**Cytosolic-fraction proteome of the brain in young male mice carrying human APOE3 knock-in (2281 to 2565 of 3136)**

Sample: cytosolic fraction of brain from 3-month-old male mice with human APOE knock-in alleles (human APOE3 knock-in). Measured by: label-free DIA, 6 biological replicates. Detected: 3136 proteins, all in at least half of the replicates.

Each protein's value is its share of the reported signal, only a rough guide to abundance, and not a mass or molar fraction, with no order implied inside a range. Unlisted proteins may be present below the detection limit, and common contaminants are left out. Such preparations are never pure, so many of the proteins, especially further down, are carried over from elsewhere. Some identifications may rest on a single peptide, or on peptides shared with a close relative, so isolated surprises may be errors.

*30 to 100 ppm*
Gene,Accession
Abcf1,Q6P542
Aftph,Q80WT5
Ahsg,P29699
Aktip,Q64362
Ap3b1,Q9Z1T1
Arhgef12,Q8R4H2
Atxn2l,Q7TQH0
Avil,O88398
Cbl,P22682
Ccdc9,Q8VC31
Ccz1,Q8C1Y8
Cmtr1,Q9DBC3
Cnn2,Q08093
Cntnap2,Q9CPW0
Cpsf6,Q6NVF9
Eif2b1,Q99LC8
Fkbp8,O35465
Glmn,Q8BZM1
Grpel1,Q99LP6
Gstm2,P15626
Hebp2,Q9WU63
Ica1,P97411
Impdh1,P50096
Mindy1,Q76LS9
Mocs3,A2BDX3
Mtmr7,Q9Z2C9
Mug1,P28665
Naprt,Q8CC86
Otud6b,Q8K2H2
Pde4d,Q01063
Pik3c3,Q6PF93
Ppih,Q9D868
Ptprd,Q64487
Q3UE31,Q3UE31
Rab35,Q6PHN9
Rims1,Q99NE5
Rrbp1,Q99PL5
Rrm2b,Q6PEE3
Sbds,P70122
Sec16a,E9QAT4
Sez6l,Q6P1D5
Slc7a14,Q8BXR1
Snu13,Q9D0T1
Sort1,Q6PHU5
Sos1,Q62245
Tbc1d9b,Q5SVR0
Tdrp,Q8C5P7
Timm44,O35857
Vps16,Q920Q4
Washc4,Q3UMB9
Xpo5,Q924C1

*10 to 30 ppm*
Gene,Protein id
Aass,Q99K67
Acot1,O55137
Acsf3,Q3URE1
Acsm4,Q80W40
Actn2,Q9JI91
Adcy5,P84309
Agap1,Q8BXK8
Ago2,Q8CJG0
Ahsa2,Q8N9S3
Akap7,Q7TN79
Aldh18a1,Q9Z110
Ampd3,O08739
Ankmy2,Q3TPE9
Ankrd17,Q99NH0
Apba1,B2RUJ5
Appl2,Q8K3G9
Aqp4,P55088
Arhgef9,Q3UTH8
Arih2,Q9Z1K6
Atg16l1,Q8C0J2
Atl2,Q6PA06
Atp1b3,P97370
Atp2a1,Q8R429
Atxn2,O70305
Atxn3,Q9CVD2
Bad,Q61337
Bag4,Q8CI61
Bag5,Q8CI32
Bcl2l13,P59017
Brox,Q8K2Q7
Btbd8,D3YUB6
C1qa,P98086
C2cd4c,Q5HZI2
Ca1,P13634
Ca3,P16015
Cadm2,Q8BLQ9
Calcoco1,Q8CGU1
Cand2,Q6ZQ73
Capn1,O35350
Cavin1,O54724
Ccdc93,Q7TQK5
Ccny,Q8BGU5
Cdc42bpa,Q3UU96
Cep170b,Q80U49
Ces1d,Q8VCT4
Cetn2,Q9R1K9
Chmp4b,Q9D8B3
Chn2,Q80XD1
Cisd1,Q91WS0
Clptm1,Q8VBZ3
Cntn2,Q61330
Cpox,P36552
Cstf2,Q8BIQ5
Ctnna2,Q61301
Ctnnb1,Q02248
Ctps2,P70303
Cutc,Q9D8X1
Cyc1,Q9D0M3
Cyth1,Q9QX11
D3Ertd751e,Q8BGN2
Ddx42,Q810A7
Dgkb,Q6NS52
Dgkg,Q91WG7
Dlgap4,B1AZP2
Dmd,P11531
Dnajc8,Q6NZB0
Dnal1,Q05A62
Dpp10,Q6NXK7
Dpp8,Q80YA7
Dpys,Q9EQF5
Dr1,Q91WV0
Eef1akmt2,Q9D853
Ehbp1,Q69ZW3
Eif5b,Q05D44
Epb41,P48193
Etnk1,Q9D4V0
Fam98a,Q3TJZ6
Fbxo3,Q9DC63
Flnb,Q80X90
Fmnl1,Q9JL26
Gatad2b,Q8VHR5
Gatm,Q9D964
Gcn1,E9PVA8
Gde1,Q9JL56
Gdpd1,Q9CRY7
Gfpt1,P47856
Gnas,P63094
Gstp2,P46425
Gtf2f1,Q3THK3
Gtf2i,Q9ESZ8
Habp4,Q9JKS5
Hnrnpul1,Q8VDM6
Hs1bp3,Q3TC93
Iah1,Q9DB29
Iba57,Q8CAK1
Ift22,Q9DAI2
Igbp1,Q61249
Ipo11,Q8K2V6
Iqsec1,Q8R0S2
Itih3,Q61704
Itpk1,Q8BYN3
Jpt2,Q6PGH2
Katnal1,Q8K0T4
Kbtbd2,G3X9X1
Kcmf1,Q80UY2
L2hgdh,Q91YP0
Lamp1,P11438
Lancl3,Q8CD19
Lin7c,O88952
Lnpep,Q8C129
Lsamp,Q8BLK3
Lsm12,Q9D0R8
Lsm6,P62313
Luc7l,Q9CYI4
Luzp1,Q8R4U7
Lysmd1,Q9D0E3
Lysmd2,Q9D7V2
Magi1,Q6RHR9
Map7,O88735
Mark2,Q05512
Mast1,Q9R1L5
Mcrip1,Q3UGS4
Mecr,Q9DCS3
Memo1,Q91VH6
Mlst8,Q9DCJ1
Mras,O08989
Mta2,Q9R190
Mtmr12,Q80TA6
Mtmr9,Q9Z2D0
Mybbp1a,Q7TPV4
Naa30,Q8CES0
Nanp,Q9CPT3
Nenf,Q9CQ45
Nptx1,Q62443
Nucks1,Q80XU3
Nudcd2,Q9CQ48
Nudt21,Q9CQF3
Nup93,Q8BJ71
Nxn,P97346
Ogfr,Q99PG2
Oxsm,Q9D404
Pam,P97467
Pank2,Q7M753
Pcp2,P12660
Pde10a,Q8CA95
Pdk1,Q8BFP9
Pdp1,Q3UV70
Pfdn5,Q9WU28
Pgk2,P09041
Pgm2,Q7TSV4
Phaf1,Q922R1
Pik3r1,P26450
Pir,Q9D711
Pitpnm2,Q6ZPQ6
Pitrm1,Q8K411
Ppp1r12a,Q9DBR7
Ppp1r13b,Q62415
Ppp1r14a,Q91VC7
Ppp4r2,Q0VGB7
Ppp4r3a,Q6P2K6
Ppp6r1,Q7TSI3
Prex1,Q69ZK0
Prrc1,Q3UPH1
Psip1,Q99JF8
Psme3ip1,Q91WE2
Pter,Q60866
Rab31,Q921E2
Rab44,Q8CB87
Rap1b,Q99JI6
Rbm8a,Q9CWZ3
Rfk,Q8CFV9
Rhebl1,Q9D8T3
Rit2,P70425
Rpl22l1,Q9D7S7
Rps5,P97461
Rps6ka1,P18653
Samhd1,Q60710
Sat2,Q6P8J2
Serpina1c,Q00896
Setd3,Q91WC0
Sf3a3,Q9D554
Shd,O88834
Shtn1,Q8K2Q9
Skic3,F8VPK0
Slc12a2,P55012
Slc2a13,Q3UHK1
Slc2a3,P32037
Slc6a7,Q6PGE7
Smarcc2,Q6PDG5
Snrpe,P62305
Sntb1,Q99L88
Spag7,Q7TNE3
Sptb,P15508
Sqstm1,Q64337
Src,P05480
Stim1,P70302
Ston2,Q8BZ60
Stx16,Q8BVI5
Stxbp5,Q8K400
Tacc1,Q6Y685
Tbpl1,P62340
Timm13,P62075
Tmem163,Q8C996
Tmem35a,Q9D328
Tmx1,Q8VBT0
Tomm70,Q9CZW5
Tph2,Q8CGV2
Tpm4,Q6IRU2
Trappc1,Q5NCF2
Trim32,Q8CH72
Trim46,Q7TNM2
Trir,Q9D735
Tsc22d1,P62500
Tspan7,Q62283
Ttc9,Q3V038
Ttc9b,Q9D6E4
Tubg1,P83887
Txn2,P97493
Uqcrc1,Q9CZ13
Usp24,B1AY13
Usp9y,F8VPU6
Vamp4,O70480
Vps28,Q9D1C8
Vps35l,Q8BWQ6
Wdfy3,Q6VNB8
Wdr5,P61965
Wdr82,Q8BFQ4
Wnk1,P83741
Xpot,Q9CRT8
Yif1b,Q9CX30
Ythdf3,Q8BYK6
Znf385a,Q8VD12
Zng1,Q8VEH6
Zpr1,Q62384